## ERP44 Endoplasmic reticulum protein 44, Felis catus [M3WMZ2]

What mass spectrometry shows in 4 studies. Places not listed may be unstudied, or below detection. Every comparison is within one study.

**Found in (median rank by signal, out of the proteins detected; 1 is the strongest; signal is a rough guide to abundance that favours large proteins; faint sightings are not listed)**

  oocytes: no. 270 of 3200 (1 study)
  blood serum: no. 620 of 1600 (1 study)
  renal cortex: no. 880 of 2600 (1 study)
  renal medulla: no. 1100 of 2400 (1 study)
  skeletal muscle: no. 1000 of 2100 (1 study)